== At1g15860 – Defective in cullin neddylation protein in Arabidopsis thaliana ==

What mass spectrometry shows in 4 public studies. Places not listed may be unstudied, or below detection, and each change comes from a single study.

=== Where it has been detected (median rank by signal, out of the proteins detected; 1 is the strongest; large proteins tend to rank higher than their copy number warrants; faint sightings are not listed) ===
mature pollen; no. 1300 of 3700 (1 study)
whole plant; no. 3800 of 8500 (2 studies, 3500 to 4100)
seed; no. 5200 of 7800 (1 study)

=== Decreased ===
Arabidopsis thaliana plants; nitrogen starvation vs control with nitrogen, in atg5 knockout: 1.6× (n=4)